## Spns1, Protein spinster homolog 1 in Rattus norvegicus

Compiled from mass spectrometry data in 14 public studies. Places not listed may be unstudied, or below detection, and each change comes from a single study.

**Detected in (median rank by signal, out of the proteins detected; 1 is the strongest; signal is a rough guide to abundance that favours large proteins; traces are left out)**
* bone marrow mesenchymal stromal cells — no. 2100 of 7300 (1 study)
* INS-1E cells — no. 3400 of 10000 (1 study)
* right atrium — no. 2900 of 5700 (1 study)
* cultured neuronal cells — no. 3100 of 6300 (1 study)
* liver — no. 3200 of 5900 (2 studies, 2300 to 4100)
* left ventricle — no. 3200 of 5400 (1 study)
* NR8383 cells — no. 3400 of 6000 (1 study)
* nucleus accumbens — no. 3000 of 4600 (1 study)
* right ventricle — no. 3400 of 5300 (1 study)
* spinal cord — no. 3600 of 6000 (2 studies, 3300 to 4000)
* kidney — no. 4200 of 7600 (2 studies, 3900 to 4500)
* left atrium — no. 3900 of 5600 (1 study)

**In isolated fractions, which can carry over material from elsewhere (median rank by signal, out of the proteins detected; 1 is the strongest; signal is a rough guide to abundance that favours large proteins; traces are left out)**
* INS-1E cells, membranes — no. 1700 of 9300 (1 study)

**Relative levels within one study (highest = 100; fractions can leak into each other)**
* fractions of INS-1E cells: membranes 100, whole 39, nucleus 31

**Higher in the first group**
* angiotumoroids of primary rat breast tumor cells co-cultured with adipose-derived microvascular fragments in low-attachment culture vs spheroids of primary rat breast tumor cells grown in low-attachment culture; angiotumoroid (tumor cells plus microvascular fragments) vs tumor cell spheroid: 1.5-fold (n=4)
* primary cells from DMBA-induced mammary tumours of female Wistar rats, expanded in culture; 3D spheroid culture vs 2D monolayer culture: 1.7-fold (n=5)

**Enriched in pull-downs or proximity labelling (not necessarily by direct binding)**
* RFP-Trap pull-downs from neonatal rat ventricular myocytes; PDE2A2-mCherry pull-down vs mCherry alone: quantified only in PDE2A2 bait (n=3)

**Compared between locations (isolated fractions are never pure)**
* Rattus norvegicus INS-1E cells; membrane fraction vs total lysate: 2.1-fold higher (n=3)